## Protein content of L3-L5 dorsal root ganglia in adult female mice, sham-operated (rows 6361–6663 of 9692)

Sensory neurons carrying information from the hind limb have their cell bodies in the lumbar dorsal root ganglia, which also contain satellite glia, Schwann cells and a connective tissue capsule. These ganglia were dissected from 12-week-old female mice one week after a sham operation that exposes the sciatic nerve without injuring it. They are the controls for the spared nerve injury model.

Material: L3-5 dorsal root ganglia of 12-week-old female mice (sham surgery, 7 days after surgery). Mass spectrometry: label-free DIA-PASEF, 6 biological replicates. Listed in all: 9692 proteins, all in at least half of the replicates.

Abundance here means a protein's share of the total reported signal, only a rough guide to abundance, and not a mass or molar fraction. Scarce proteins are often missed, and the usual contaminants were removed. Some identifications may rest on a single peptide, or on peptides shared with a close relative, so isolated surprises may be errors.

| Gene | Protein name | Share (ppm) | Detected in |
| --- | --- | --- | --- |
| Eln | Elastin | 16 | 5/6 |
| Angptl2 | Angiopoietin-related protein 2 | 16 | 6/6 |
| Mt-Cyb | Cytochrome b | 16 | 6/6 |
| Ubtd2 | Ubiquitin domain-containing protein 2 | 16 | 6/6 |
| Lmbr1 | Limb region 1 protein | 16 | 6/6 |
| Btbd10 | BTB/POZ domain-containing protein 10 | 16 | 5/6 |
| Bcl2l2 | Bcl-2-like protein 2 | 16 | 6/6 |
| Brix1 | Ribosome biogenesis protein BRX1 homolog | 16 | 6/6 |
| Atp2a3 | Sarcoplasmic/endoplasmic reticulum calcium ATPase 3 | 16 | 6/6 |
| L3mbtl3 | Lethal(3)malignant brain tumor-like protein 3 | 16 | 5/6 |
| Cfap298 | Cilia- and flagella-associated protein 298 | 16 | 6/6 |
| Mtfp1 | Mitochondrial fission process protein 1 | 16 | 6/6 |
| Kcnmb1 | Calcium-activated potassium channel subunit beta-1 | 16 | 6/6 |
| Timm8a1 | Mitochondrial import inner membrane translocase subunit Tim8 A | 16 | 6/6 |
| Zfyve21 | Zinc finger FYVE domain-containing protein 21 | 16 | 6/6 |
| Mfge8 | Lactadherin | 16 | 6/6 |
| Top3a/Top3b | DNA topoisomerase 3-alpha | 16 | 5/6 |
| Prom1 | Prominin-1 | 16 | 6/6 |
| Tmem53 | Transmembrane protein 53 | 16 | 6/6 |
| Lrrc75a | Leucine-rich repeat-containing protein 75A | 16 | 6/6 |
| Ttc17 | Tetratricopeptide repeat protein 17 | 16 | 6/6 |
| Ppp3cc | Serine/threonine-protein phosphatase 2B catalytic subunit gamma isoform | 16 | 6/6 |
| Znf598 | E3 ubiquitin-protein ligase ZNF598 | 16 | 6/6 |
| Slc25a29 | Mitochondrial basic amino acids transporter | 16 | 6/6 |
| Mtmr3 | Phosphatidylinositol-3,5-bisphosphate 3-phosphatase MTMR3 | 16 | 6/6 |
| Rin3 | Ras and Rab interactor 3 | 16 | 6/6 |
| Stoml1 | Stomatin-like protein 1 | 16 | 6/6 |
| Caprin2 | Caprin-2 | 16 | 6/6 |
| Armcx1 | Armadillo repeat-containing X-linked protein 1 | 16 | 6/6 |
| Tep1 | Telomerase protein component 1 | 16 | 6/6 |
| Mrgpre | Mas-related G-protein coupled receptor member E | 16 | 6/6 |
| Med30 | Mediator of RNA polymerase II transcription subunit 30 | 16 | 6/6 |
| Mtrf1 | Peptide chain release factor 1, mitochondrial | 16 | 6/6 |
| Rbm7 | RNA-binding protein 7 | 16 | 6/6 |
| Xrcc1 | DNA repair protein XRCC1 | 16 | 6/6 |
| Micu2 | Calcium uptake protein 2, mitochondrial | 16 | 6/6 |
| Stk4 | Serine/threonine-protein kinase 4 | 16 | 6/6 |
| Ear1/Ear2 | Eosinophil cationic protein 1 | 16 | 6/6 |
| Anapc7 | Anaphase-promoting complex subunit 7 | 16 | 6/6 |
| Senp3 | Sentrin-specific protease 3 | 16 | 6/6 |
| Cdnf | Cerebral dopamine neurotrophic factor | 16 | 6/6 |
| Tnfaip8 | Tumor necrosis factor alpha-induced protein 8 | 16 | 6/6 |
| Selenoh | Selenoprotein H | 16 | 6/6 |
| Senp8 | Sentrin-specific protease 8 | 16 | 6/6 |
| Kcnj13 | Inward rectifier potassium channel 13 | 16 | 6/6 |
| Nras | GTPase NRas | 16 | 6/6 |
| Pard3b | Partitioning defective 3 homolog B | 16 | 6/6 |
| Utp15 | U3 small nucleolar RNA-associated protein 15 homolog | 16 | 6/6 |
| Plat | Tissue-type plasminogen activator | 16 | 6/6 |
| Arhgap22 | Rho GTPase-activating protein 22 | 16 | 6/6 |
| Slfn5 | Schlafen family member 5 | 16 | 6/6 |
| Arhgef18 | Rho guanine nucleotide exchange factor 18 | 16 | 6/6 |
| Imp3 | U3 small nucleolar ribonucleoprotein protein IMP3 | 15 | 6/6 |
| Eif2ak4 | eIF-2-alpha kinase GCN2 | 15 | 6/6 |
| Dnaaf5 | Dynein axonemal assembly factor 5 | 15 | 6/6 |
| Trub1 | Pseudouridylate synthase TRUB1 | 15 | 6/6 |
| Usp54 | Ubiquitin carboxyl-terminal hydrolase 54 | 15 | 6/6 |
| Spock1 | Testican-1 | 15 | 6/6 |
| Pycard | Apoptosis-associated speck-like protein containing a CARD | 15 | 6/6 |
| Sipa1 | Signal-induced proliferation-associated protein 1 | 15 | 6/6 |
| Crtc1 | CREB-regulated transcription coactivator 1 | 15 | 6/6 |
| Pisd | Phosphatidylserine decarboxylase proenzyme, mitochondrial | 15 | 6/6 |
| Nlgn2/Nlgn3/Nlgn4l | Neuroligin-2 | 15 | 6/6 |
| Csnk1e | Casein kinase I isoform epsilon | 15 | 6/6 |
| Kat7 | Histone acetyltransferase KAT7 | 15 | 6/6 |
| Slc9a7 | Sodium/hydrogen exchanger 7 | 15 | 6/6 |
| Dapk2 | Death-associated protein kinase 2 | 15 | 6/6 |
| Dcun1d4 | DCN1-like protein 4 | 15 | 6/6 |
| Proc | Vitamin K-dependent protein C | 15 | 6/6 |
| Mrgprf | Mas-related G-protein coupled receptor member F | 15 | 5/6 |
| Brd2 | Bromodomain-containing protein 2 | 15 | 6/6 |
| Tubal3 | Tubulin alpha chain-like 3 | 15 | 5/6 |
| Kyat1 | Kynurenine--oxoglutarate transaminase 1 | 15 | 6/6 |
| Tp53rkb | EKC/KEOPS complex subunit Tp53rkb | 15 | 6/6 |
| Mcm5 | DNA replication licensing factor MCM5 | 15 | 6/6 |
| Mob3b | MOB kinase activator 3B | 15 | 6/6 |
| Sfrp1 | Secreted frizzled-related protein 1 | 15 | 6/6 |
| Slc39a11 | Zinc transporter ZIP11 | 15 | 6/6 |
| Phc2 | Polyhomeotic-like protein 2 | 15 | 6/6 |
| Timm21 | Mitochondrial import inner membrane translocase subunit Tim21 | 15 | 6/6 |
| Gldn | Gliomedin | 15 | 6/6 |
| Plekha1 | Pleckstrin homology domain-containing family A member 1 | 15 | 6/6 |
| Bin3 | Bridging integrator 3 | 15 | 6/6 |
| Trip4 | Activating signal cointegrator 1 | 15 | 6/6 |
| Tmem68 | DGAT1/2-independent enzyme synthesizing storage lipids | 15 | 6/6 |
| Ddx24 | ATP-dependent RNA helicase DDX24 | 15 | 6/6 |
| Fem1b | Protein fem-1 homolog B | 15 | 6/6 |
| Eif4enif1 | Eukaryotic translation initiation factor 4E transporter | 15 | 6/6 |
| Arhgap23 | Rho GTPase-activating protein 23 | 15 | 6/6 |
| Zmiz1/Zmiz2 | Zinc finger MIZ domain-containing protein 1 | 15 | 6/6 |
| Sdhaf1 | Succinate dehydrogenase assembly factor 1, mitochondrial | 15 | 6/6 |
| Grk5 | G protein-coupled receptor kinase 5 | 15 | 6/6 |
| Eef2k | Eukaryotic elongation factor 2 kinase | 15 | 6/6 |
| Mavs | Mitochondrial antiviral-signaling protein | 15 | 6/6 |
| Wls | Protein wntless homolog | 15 | 6/6 |
| Fbp1 | Fructose-1,6-bisphosphatase 1 | 15 | 6/6 |
| Coil | Coilin | 15 | 6/6 |
| Arhgef25 | Rho guanine nucleotide exchange factor 25 | 15 | 6/6 |
| Klhl26 | Kelch-like protein 26 | 15 | 6/6 |
| Tmem234 | Transmembrane protein 234 | 15 | 6/6 |
| Ttc30a1 |  | 15 | 6/6 |
| Ciao3 | Cytosolic iron-sulfur assembly component 3 | 15 | 6/6 |
| Svep1 | Sushi, von Willebrand factor type A, EGF and pentraxin domain-containing protein 1 | 15 | 6/6 |
| Gfra2 | GDNF family receptor alpha-2 | 15 | 6/6 |
| Tprkb | EKC/KEOPS complex subunit Tprkb | 15 | 6/6 |
| Znf532 | Zinc finger protein 532 | 15 | 6/6 |
| Commd6 | COMM domain-containing protein 6 | 15 | 6/6 |
| Cystm1 | Cysteine-rich and transmembrane domain-containing protein 1 | 15 | 6/6 |
| Slc15a4 | Solute carrier family 15 member 4 | 15 | 6/6 |
| Flvcr1 | Choline/ethanolamine transporter FLVCR1 | 15 | 6/6 |
| Ube2j2 | Ubiquitin-conjugating enzyme E2 J2 | 15 | 6/6 |
| Isl1/Isl2 | Insulin gene enhancer protein ISL-1 | 15 | 6/6 |
| Chac2 | Putative glutathione-specific gamma-glutamylcyclotransferase 2 | 15 | 6/6 |
| Parp14 | Protein mono-ADP-ribosyltransferase PARP14 | 15 | 6/6 |
| Alg12 | Dol-P-Man:Man(7)GlcNAc(2)-PP-Dol alpha-1,6-mannosyltransferase | 15 | 6/6 |
| Camk4 | Calcium/calmodulin-dependent protein kinase type IV | 15 | 6/6 |
| Kmt2a | Histone-lysine N-methyltransferase 2A | 15 | 6/6 |
| Agtpbp1 | Cytosolic carboxypeptidase 1 | 15 | 6/6 |
| Gm10881 |  | 15 | 6/6 |
| Pkhd1l1 | Fibrocystin-L | 15 | 5/6 |
| Kcnma1 | Calcium-activated potassium channel subunit alpha-1 | 15 | 6/6 |
| Sipa1l2 | Signal-induced proliferation-associated 1-like protein 2 | 15 | 6/6 |
| Nol6 | Nucleolar protein 6 | 15 | 6/6 |
| Ints5 | Integrator complex subunit 5 | 15 | 6/6 |
| Plbd1 | Phospholipase B-like 1 | 15 | 6/6 |
| Zdhhc2 | Palmitoyltransferase ZDHHC2 | 15 | 6/6 |
| Tcaf2 | TRPM8 channel-associated factor 2 | 15 | 6/6 |
| Ntng2 | Netrin-G2 | 15 | 6/6 |
| Fut11 | GDP-fucose protein O-fucosyltransferase 4 | 15 | 6/6 |
| Syk | Tyrosine-protein kinase SYK | 15 | 6/6 |
| Aifm2 | Ferroptosis suppressor protein 1 | 15 | 6/6 |
| Pigb | GPI alpha-1,2-mannosyltransferase 3 | 15 | 6/6 |
| Wnt10a | Protein Wnt-10a | 15 | 4/6 |
| Ift122 | Intraflagellar transport protein 122 homolog | 15 | 6/6 |
| Smpdl3b | Acid sphingomyelinase-like phosphodiesterase 3b | 15 | 6/6 |
| Mpzl2 | Myelin protein zero-like protein 2 | 15 | 6/6 |
| Znf800 | Zinc finger protein 800 | 15 | 6/6 |
| Shprh | E3 ubiquitin-protein ligase SHPRH | 15 | 6/6 |
| Pawr | PRKC apoptosis WT1 regulator protein | 15 | 6/6 |
| Prmt8 | Protein arginine N-methyltransferase 8 | 15 | 6/6 |
| Tyw1 | S-adenosyl-L-methionine-dependent tRNA 4-demethylwyosine synthase TYW1 | 15 | 6/6 |
| Phip | PH-interacting protein | 15 | 6/6 |
| Romo1 | Reactive oxygen species modulator 1 | 15 | 4/6 |
| Tmem260 | Protein O-mannosyl-transferase TMEM260 | 15 | 6/6 |
| Lox | Protein-lysine 6-oxidase | 15 | 6/6 |
| Tspan9 | Tetraspanin-9 | 15 | 6/6 |
| Wdr70 | WD repeat-containing protein 70 | 15 | 6/6 |
| Usf1 | Upstream stimulatory factor 1 | 15 | 6/6 |
| Mettl3 | N(6)-adenosine-methyltransferase catalytic subunit METTL3 | 15 | 6/6 |
| Sgms1 | Phosphatidylcholine:ceramide cholinephosphotransferase 1 | 15 | 6/6 |
| Selenon | Selenoprotein N | 15 | 6/6 |
| Rabepk | Rab9 effector protein with kelch motifs | 15 | 6/6 |
| Slc30a6 | Zinc transporter 6 | 15 | 6/6 |
| Trappc14 | Trafficking protein particle complex subunit 14 | 15 | 6/6 |
| Bcar1 | Breast cancer anti-estrogen resistance protein 1 | 15 | 6/6 |
| Exosc7 | Exosome complex exonuclease RRP42 | 15 | 6/6 |
| Fbxo45 | F-box/SPRY domain-containing protein 1 | 15 | 6/6 |
| Plxna3 | Plexin-A3 | 15 | 6/6 |
| Rpf1 | Ribosome production factor 1 | 15 | 5/6 |
| Timm10b | Mitochondrial import inner membrane translocase subunit Tim10 B | 15 | 6/6 |
| H2-DMa | Class II histocompatibility antigen, M alpha chain | 15 | 6/6 |
| Bysl | Bystin | 15 | 6/6 |
| Nrbf2 | Nuclear receptor-binding factor 2 | 15 | 6/6 |
| Usp30 | Ubiquitin carboxyl-terminal hydrolase 30 | 15 | 6/6 |
| Tmem127 | Transmembrane protein 127 | 15 | 5/6 |
| Ankrd13c | Ankyrin repeat domain-containing protein 13C | 15 | 6/6 |
| Mettl9 | Protein-L-histidine N-pros-methyltransferase | 15 | 6/6 |
| Mrps18c | Small ribosomal subunit protein bS18m | 15 | 6/6 |
| Chpt1 | Cholinephosphotransferase 1 | 15 | 6/6 |
| Spp1 | Osteopontin | 15 | 6/6 |
| Dennd6a | Protein DENND6A | 15 | 6/6 |
| Gpn1 | GPN-loop GTPase 1 | 15 | 6/6 |
| Tmbim6 | Bax inhibitor 1 | 15 | 6/6 |
| Amotl1 | Angiomotin-like protein 1 | 15 | 6/6 |
| Fbxo42 | F-box only protein 42 | 15 | 6/6 |
| Tmem70 | Transmembrane protein 70, mitochondrial | 15 | 6/6 |
| Rbpj | Recombining binding protein suppressor of hairless | 15 | 6/6 |
| Thrsp | Thyroid hormone-inducible hepatic protein | 15 | 6/6 |
| Abhd17a | Alpha/beta hydrolase domain-containing protein 17A | 15 | 6/6 |
| Clcn5 | H(+)/Cl(-) exchange transporter 5 | 15 | 6/6 |
| Tmem62 | Transmembrane protein 62 | 15 | 6/6 |
| Zmym3 | Zinc finger MYM-type protein 3 | 15 | 6/6 |
| Unc50 | Protein unc-50 homolog | 15 | 6/6 |
| Lcn2 | Neutrophil gelatinase-associated lipocalin | 15 | 6/6 |
| Hps6 | BLOC-2 complex member HPS6 | 15 | 6/6 |
| Cpne5/Cpne8/Cpne9 | Copine-5 | 15 | 6/6 |
| Synj2 | Synaptojanin-2 | 15 | 3/6 |
| Nicn1 | Nicolin-1 | 15 | 6/6 |
| Plxdc1 | Plexin domain-containing protein 1 | 15 | 6/6 |
| Scn2a/Scn3a/Scn9a | Sodium channel protein type 2 subunit alpha | 15 | 6/6 |
| Snx30 | Sorting nexin-30 | 15 | 6/6 |
| Pop7 | Ribonuclease P protein subunit p20 | 15 | 6/6 |
| Slc39a10 | Zinc transporter ZIP10 | 15 | 6/6 |
| Gnl3 | Guanine nucleotide-binding protein-like 3 | 15 | 6/6 |
| D6Wsu163e | DNA segment, Chr 6, Wayne State University 163, expressed | 15 | 6/6 |
| Brms1l | Breast cancer metastasis-suppressor 1-like protein | 15 | 6/6 |
| Terf2ip | Telomeric repeat-binding factor 2-interacting protein 1 | 15 | 6/6 |
| Slco2a1 | Solute carrier organic anion transporter family member 2A1 | 15 | 6/6 |
| Pstpip1 | Proline-serine-threonine phosphatase-interacting protein 1 | 15 | 6/6 |
| Spire2 | Protein spire homolog 2 | 15 | 6/6 |
| Lsm3 | U6 snRNA-associated Sm-like protein LSm3 | 15 | 6/6 |
| Actl6b | Actin-like protein 6B | 15 | 6/6 |
| Dennd4c | DENN domain-containing protein 4C | 15 | 6/6 |
| Dzip3 | E3 ubiquitin-protein ligase DZIP3 | 15 | 6/6 |
| Arrdc1 | Arrestin domain-containing protein 1 | 15 | 6/6 |
| Jph4 | Junctophilin-4 | 15 | 6/6 |
| Bcl7c | B-cell CLL/lymphoma 7 protein family member C | 15 | 6/6 |
| Mtrf1l | Peptide chain release factor 1-like, mitochondrial | 15 | 6/6 |
| Vps37b | Vacuolar protein sorting-associated protein 37B | 15 | 6/6 |
| Oxnad1 | Oxidoreductase NAD-binding domain-containing protein 1 | 15 | 6/6 |
| Gtf2e1 | General transcription factor IIE subunit 1 | 15 | 6/6 |
| Iqsec2 | IQ motif and SEC7 domain-containing protein 2 | 15 | 6/6 |
| Kank3 | KN motif and ankyrin repeat domain-containing protein 3 | 15 | 6/6 |
| Pex26 | Peroxisome assembly protein 26 | 15 | 6/6 |
| Smg6 | Telomerase-binding protein EST1A | 15 | 6/6 |
| Wwc2 | Protein WWC2 | 15 | 6/6 |
| Eps8 | Epidermal growth factor receptor kinase substrate 8 | 15 | 6/6 |
| Cdk12 | Cyclin-dependent kinase 12 | 15 | 6/6 |
| Kit | Mast/stem cell growth factor receptor Kit | 15 | 6/6 |
| Prmt7 | Protein arginine N-methyltransferase 7 | 14 | 6/6 |
| Scyl3 | Protein-associating with the carboxyl-terminal domain of ezrin | 14 | 6/6 |
| Scn3b | Sodium channel regulatory subunit beta-3 | 14 | 6/6 |
| Slc36a4 | Neutral amino acid uniporter 4 | 14 | 6/6 |
| Sowahc | Ankyrin repeat domain-containing protein SOWAHC | 14 | 6/6 |
| Cep164 | Centrosomal protein of 164 kDa | 14 | 6/6 |
| Olfml2a | Olfactomedin-like protein 2A | 14 | 6/6 |
| Slc25a15 | Mitochondrial ornithine transporter 1 | 14 | 6/6 |
| Ssbp3 | Single-stranded DNA-binding protein 3 | 14 | 6/6 |
| Serpina10 | Protein Z-dependent protease inhibitor | 14 | 6/6 |
| Stk16 | Serine/threonine-protein kinase 16 | 14 | 6/6 |
| Cwc22 | Pre-mRNA-splicing factor CWC22 homolog | 14 | 6/6 |
| Sc5d | Lathosterol oxidase | 14 | 6/6 |
| Trim21 | E3 ubiquitin-protein ligase TRIM21 | 14 | 6/6 |
| Alg11 | GDP-Man:Man(3)GlcNAc(2)-PP-Dol alpha-1,2-mannosyltransferase | 14 | 6/6 |
| Tmem255a | Transmembrane protein 255A | 14 | 6/6 |
| Dkk3 | Dickkopf-related protein 3 | 14 | 6/6 |
| Med27 | Mediator of RNA polymerase II transcription subunit 27 | 14 | 6/6 |
| Nopchap1 | NOP protein chaperone 1 | 14 | 6/6 |
| Gpx8 | Probable glutathione peroxidase 8 | 14 | 6/6 |
| Tmem256 | Transmembrane protein 256 | 14 | 6/6 |
| Upf2 | Regulator of nonsense transcripts 2 | 14 | 6/6 |
| Trmt6 | tRNA (adenine(58)-N(1))-methyltransferase non-catalytic subunit TRM6 | 14 | 6/6 |
| Tnk2 | Activated CDC42 kinase 1 | 14 | 6/6 |
| Tmem258 | Dolichyl-diphosphooligosaccharide--protein glycosyltransferase subunit TMEM258 | 14 | 5/6 |
| Wapl | Wings apart-like protein homolog | 14 | 6/6 |
| Slc13a3 | Na(+)/dicarboxylate cotransporter 3 | 14 | 6/6 |
| Msi1 | RNA-binding protein Musashi homolog 1 | 14 | 6/6 |
| Cox20 | Cytochrome c oxidase assembly protein COX20, mitochondrial | 14 | 6/6 |
| Polr2k | DNA-directed RNA polymerases I, II, and III subunit RPABC4 | 14 | 6/6 |
| Shroom3 | Protein Shroom3 | 14 | 6/6 |
| Rfc3 | Replication factor C subunit 3 | 14 | 6/6 |
| Slc38a10 | Solute carrier family 38 member 10 | 14 | 6/6 |
| Slc39a6 | Zinc transporter ZIP6 | 14 | 6/6 |
| Taok3 | Serine/threonine-protein kinase TAO3 | 14 | 6/6 |
| Csdc2 | Cold shock domain-containing protein C2 | 14 | 6/6 |
| Dnajc21 | DnaJ homolog subfamily C member 21 | 14 | 6/6 |
| Chst10 | Carbohydrate sulfotransferase 10 | 14 | 4/6 |
| Pdcd2l | Programmed cell death protein 2-like | 14 | 6/6 |
| Epx | Eosinophil peroxidase | 14 | 6/6 |
| Ntaq1 | Protein N-terminal glutamine amidohydrolase | 14 | 6/6 |
| Fggy | FGGY carbohydrate kinase domain-containing protein | 14 | 6/6 |
| Limd2 | LIM domain-containing protein 2 | 14 | 6/6 |
| Brd4 | Bromodomain-containing protein 4 | 14 | 6/6 |
| Morf4l1 | Mortality factor 4-like protein 1 | 14 | 6/6 |
| Cyld | Ubiquitin carboxyl-terminal hydrolase CYLD | 14 | 6/6 |
| Atf7 | Cyclic AMP-dependent transcription factor ATF-7 | 14 | 6/6 |
| Epb41l4b | Band 4.1-like protein 4B | 14 | 6/6 |
| Gpalpp1 | GPALPP motifs-containing protein 1 | 14 | 6/6 |
| Slc4a10/Slc4a7/Slc4a8 | Sodium-driven chloride bicarbonate exchanger | 14 | 6/6 |
| Smarcd3 | SWI/SNF-related matrix-associated actin-dependent regulator of chromatin subfamily D member 3 | 14 | 6/6 |
| Cep41 | Centrosomal protein of 41 kDa | 14 | 6/6 |
| Exosc5 | Exosome complex component RRP46 | 14 | 6/6 |
| Ubtd1/Ubtd2 | Ubiquitin domain-containing protein 1 | 14 | 6/6 |
| Casp7 | Caspase-7 | 14 | 6/6 |
| Tmem132e | Transmembrane protein 132E | 14 | 6/6 |
| Ercc1 | DNA excision repair protein ERCC-1 | 14 | 6/6 |
| Arhgef16 | Rho guanine nucleotide exchange factor 16 | 14 | 6/6 |
| Csnk1g3 | Casein kinase I isoform gamma-3 | 14 | 6/6 |
| Gas6 | Growth arrest-specific protein 6 | 14 | 6/6 |
| Camkk2 | Calcium/calmodulin-dependent protein kinase kinase 2 | 14 | 6/6 |
| Engase | Cytosolic endo-beta-N-acetylglucosaminidase | 14 | 6/6 |
| Nlgn3 | Neuroligin-3 | 14 | 6/6 |
| F9 | Coagulation factor IX | 14 | 6/6 |
| Tomt | Transmembrane O-methyltransferase homolog | 14 | 4/6 |
| Ncoa1 | Nuclear receptor coactivator 1 | 14 | 6/6 |
| Shisa4 | Protein shisa-4 | 14 | 6/6 |
| Trmt10a | tRNA methyltransferase 10 homolog A | 14 | 6/6 |
| Mrm1 | rRNA methyltransferase 1, mitochondrial | 14 | 6/6 |
| Stard3 | StAR-related lipid transfer protein 3 | 14 | 6/6 |
| Sos2 | Son of sevenless homolog 2 | 14 | 6/6 |
| Arhgap18 | Rho GTPase-activating protein 18 | 14 | 6/6 |
| Mau2 | MAU2 chromatid cohesion factor homolog | 14 | 6/6 |
| Tmem176b | Transmembrane protein 176B | 14 | 6/6 |
| Frrs1l | DOMON domain-containing protein FRRS1L | 14 | 6/6 |
| Tmem147 | BOS complex subunit TMEM147 | 14 | 6/6 |
| Rmnd5a | E3 ubiquitin-protein ligase RMND5A | 14 | 6/6 |
| Fam171a2 | Protein FAM171A2 | 14 | 6/6 |
| Dnlz | DNL-type zinc finger protein | 14 | 6/6 |
| Setx | Probable helicase senataxin | 14 | 5/6 |
| Hdac8 | Histone deacetylase 8 | 14 | 5/6 |
| Ahr |  | 14 | 6/6 |
| Tifa | TRAF-interacting protein with FHA domain-containing protein A | 14 | 6/6 |
| Alkbh6 | Probable RNA/DNA demethylase ALKBH6 | 14 | 6/6 |